**rpsS – Small ribosomal subunit protein uS19 in Francisella tularensis**

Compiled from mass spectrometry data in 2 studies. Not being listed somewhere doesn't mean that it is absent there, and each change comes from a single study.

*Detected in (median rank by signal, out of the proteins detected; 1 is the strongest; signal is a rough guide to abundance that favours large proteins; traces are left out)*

  cultured cells  no. 170 of 1300 (1 study)

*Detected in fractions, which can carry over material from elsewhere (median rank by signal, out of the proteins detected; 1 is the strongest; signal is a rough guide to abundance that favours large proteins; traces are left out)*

  cultured cells, membranes  no. 100 of 1100 (1 study)

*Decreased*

  membrane-enriched fraction of Francisella tularensis subsp. novicida U112 cultures; lpxD1 null mutant vs wild type, both at 21 °C: 2-fold (n=3)
  membrane-enriched fraction of Francisella tularensis subsp. novicida U112 cultures; lpxD1 null mutant vs wild type, both at 25 °C: 2.3-fold (n=3)